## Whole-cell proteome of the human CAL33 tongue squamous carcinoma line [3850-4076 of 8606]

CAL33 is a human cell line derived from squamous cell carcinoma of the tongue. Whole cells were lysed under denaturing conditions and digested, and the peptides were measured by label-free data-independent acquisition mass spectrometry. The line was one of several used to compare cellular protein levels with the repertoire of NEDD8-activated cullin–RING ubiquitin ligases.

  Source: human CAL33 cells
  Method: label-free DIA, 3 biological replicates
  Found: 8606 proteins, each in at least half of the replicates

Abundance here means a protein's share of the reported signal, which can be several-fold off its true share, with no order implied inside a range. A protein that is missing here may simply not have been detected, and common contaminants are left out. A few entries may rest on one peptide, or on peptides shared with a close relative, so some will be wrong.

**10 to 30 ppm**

| gene | protein id |
| --- | --- |
| A0A3B3ITR4 | A0A3B3ITR4 |
| AAK1 | Q2M2I8 |
| AFF4 | Q9UHB7 |
| AFG2B | Q9BVQ7 |
| AHNAK2 | Q8IVF2 |
| AKAP9 | Q99996 |
| AKT1S1 | Q96B36 |
| ALDH4A1 | P30038 |
| ANAPC16 | Q96DE5 |
| ANKRD54 | Q6NXT1 |
| ARFIP2 | P53365 |
| ARHGAP29 | Q52LW3 |
| ARHGAP35 | Q9NRY4 |
| ARL2 | P36404 |
| ASPSCR1 | Q9BZE9 |
| ATE1 | O95260 |
| ATG12 | O94817 |
| ATG7 | O95352 |
| ATP2B4 | P23634 |
| ATRIP | Q8WXE1 |
| BABAM1 | Q9NWV8 |
| BABAM2 | Q9NXR7 |
| BCAT2 | O15382 |
| BCKDHA | P12694 |
| C1D | Q13901 |
| CASKIN2 | Q8WXE0 |
| CASP2 | P42575 |
| CASP8 | Q14790 |
| CDC23 | Q9UJX2 |
| CDCA5 | Q96FF9 |
| CDK12 | Q9NYV4 |
| CDK5RAP1 | Q96SZ6 |
| CERT1 | Q9Y5P4 |
| CHCHD1 | Q96BP2 |
| CHMP4A | Q9BY43 |
| CHTF18 | Q8WVB6 |
| CLN6 | Q9NWW5 |
| CMBL | Q96DG6 |
| COMMD4 | Q9H0A8 |
| CRAT | P43155 |
| CROCC | Q5TZA2 |
| CROT | Q9UKG9 |
| CTDSPL2 | Q05D32 |
| CUX1 | P39880 |
| CWC22 | Q9HCG8 |
| DAGLB | Q8NCG7 |
| DCAF5 | Q96JK2 |
| DDAH2 | O95865 |
| DENND10 | Q8TCE6 |
| DHX57 | Q6P158 |
| DNTTIP1 | Q9H147 |
| DOCK2 | Q92608 |
| DUSP12 | Q9UNI6 |
| EBF3 | Q9H4W6 |
| ECE1 | P42892 |
| EIF4ENIF1 | Q9NRA8 |
| ELF1 | P32519 |
| ERBB2 | P04626 |
| FAM210A | Q96ND0 |
| FAS | P25445 |
| FCHO2 | Q0JRZ9 |
| FHL3 | Q13643 |
| FLOT2 | Q14254 |
| FNBP4 | Q8N3X1 |
| FOSL2 | P15408 |
| GABARAPL2 | P60520 |
| GALNT3 | Q14435 |
| GATD1 | Q8NB37 |
| GBP6 | Q6ZN66 |
| GLB1 | P16278 |
| GNB1L | Q9BYB4 |
| GNE | Q9Y223 |
| GNG4 | P50150 |
| GOLGA7 | Q7Z5G4 |
| GSTZ1 | A0A0C4DFM0 |
| GTF2H2C | Q6P1K8 |
| GTF3C3 | Q9Y5Q9 |
| GYG1 | P46976 |
| HAX1 | O00165 |
| HERC2 | O95714 |
| HIP1R | O75146 |
| HMG20A | Q9NP66 |
| IFIT5 | Q13325 |
| IGSF3 | O75054 |
| IKBIP | Q70UQ0 |
| INPP4B | O15327 |
| INTS1 | Q8N201 |
| IPO13 | O94829 |
| IQGAP3 | Q86VI3 |
| IRF2BP1 | Q8IU81 |
| ITGAV | P06756 |
| KCTD5 | Q9NXV2 |
| KDELR2 | P33947 |
| KEAP1 | Q14145 |
| KLF16 | Q9BXK1 |
| LAMC1 | P11047 |
| LIMS1 | P48059 |
| LIPA | P38571 |
| LLGL1 | Q15334 |
| LLGL2 | Q6P1M3 |
| LPGAT1 | Q92604 |
| LRCH2 | Q5VUJ6 |
| LRSAM1 | Q6UWE0 |
| MACROH2A2 | Q9P0M6 |
| MAP1LC3B2/MAP1LC3B | A6NCE7 |
| MAP1S | Q66K74 |
| MARVELD2 | Q8N4S9 |
| MBD2 | Q9UBB5 |
| MBP | P02686 |
| MCFD2 | Q8NI22 |
| METTL13 | Q8N6R0 |
| METTL26 | Q96S19 |
| MINPP1 | Q9UNW1 |
| MRPL27 | Q9P0M9 |
| MRPL30 | Q8TCC3 |
| MRTFA | Q969V6 |
| MTFR1 | Q15390 |
| MUL1 | Q969V5 |
| MYADM | Q96S97 |
| NBAS | A2RRP1 |
| NCS1 | P62166 |
| NOL3 | O60936 |
| NOM1 | Q5C9Z4 |
| NRF1 | Q16656 |
| NSMCE2 | Q96MF7 |
| OSBPL8 | Q9BZF1 |
| PAIP2 | Q9BPZ3 |
| PAK1IP1 | Q9NWT1 |
| PCDH1 | Q08174 |
| PHKB | Q93100 |
| PIK3R2 | O00459 |
| PIP4P1 | Q86T03 |
| PITHD1 | Q9GZP4 |
| PLD3 | Q8IV08 |
| PLGRKT | Q9HBL7 |
| PLXNA1 | Q9UIW2 |
| POLE4 | Q9NR33 |
| POLR1B | Q9H9Y6 |
| POLR2L | P62875 |
| POMP | Q9Y244 |
| PPIC | P45877 |
| PPM1B | O75688 |
| PPP1R14B | Q96C90 |
| PRKAR1B | P31321 |
| PRKD2 | Q9BZL6 |
| PROSER2 | Q86WR7 |
| PRR5-ARHGAP8 | B1AHC4 |
| PSME4 | Q14997 |
| PSMG4 | Q5JS54 |
| PUDP | Q08623 |
| PXDC1 | Q5TGL8 |
| RAB38 | P57729 |
| RAB4A | P20338 |
| RABEP1 | Q15276 |
| RABGEF1 | Q9UJ41 |
| RASAL3 | Q86YV0 |
| RIOK3 | O14730 |
| ROCK1 | Q13464 |
| RPP30 | P78346 |
| RPP40 | O75818 |
| RPTOR | Q8N122 |
| RRN3 | Q9NYV6 |
| RRP8 | O43159 |
| RUNX3 | Q13761 |
| S100P | P25815 |
| SBNO1 | A3KN83 |
| SEL1L | Q9UBV2 |
| SENP1 | Q9P0U3 |
| SH2D4A | Q9H788 |
| SH3BP4 | Q9P0V3 |
| SH3KBP1 | Q96B97 |
| SIRT5 | Q9NXA8 |
| SLC38A1 | Q9H2H9 |
| SLC9A1 | P19634 |
| SMN1 | Q16637 |
| SNRPD1 | P62314 |
| SNX7 | Q9UNH6 |
| SOX15 | O60248 |
| SPRYD7 | Q5W111 |
| SRGAP1 | Q7Z6B7 |
| SSH3 | Q8TE77 |
| STEAP3 | Q658P3 |
| STEEP1 | Q9H5V9 |
| STK38 | Q15208 |
| STXBP3 | O00186 |
| SUZ12 | Q15022 |
| SYTL1 | Q8IYJ3 |
| TAB2 | Q9NYJ8 |
| TAF12 | Q16514 |
| TARS2 | Q9BW92 |
| TBC1D10A | Q9BXI6 |
| TEAD1 | P28347 |
| TELO2 | Q9Y4R8 |
| TERF2IP | Q9NYB0 |
| TFAP2A | P05549 |
| TIGAR | Q9NQ88 |
| TIMELESS | Q9UNS1 |
| TLE5 | Q08117 |
| TMEM41A | Q96HV5 |
| TMEM51 | Q9NW97 |
| TP53BP2 | Q13625 |
| TPBG | Q13641 |
| TRAPPC1 | Q9Y5R8 |
| TRIM11 | Q96F44 |
| TSC22D1 | Q15714 |
| TSPAN13 | O95857 |
| TTC9C | Q8N5M4 |
| TTN | Q8WZ42 |
| TWSG1 | Q9GZX9 |
| UBE2G1 | P62253 |
| UBE2L6 | O14933 |
| UBE2R2 | Q712K3 |
| UBL7 | Q96S82 |
| UNC119 | Q13432 |
| URB2 | Q14146 |
| UXT | Q9UBK9 |
| VAMP7 | P51809 |
| VAV3 | Q9UKW4 |
| VPS16 | Q9H269 |
| WDR44 | Q5JSH3 |
| WDR70 | Q9NW82 |
| YEATS2 | Q9ULM3 |
| YRDC | Q86U90 |
| ZBTB7B | O15156 |
| ZC3H7A | Q8IWR0 |
| ZMYND8 | Q9ULU4 |
| ZZZ3 | Q8IYH5 |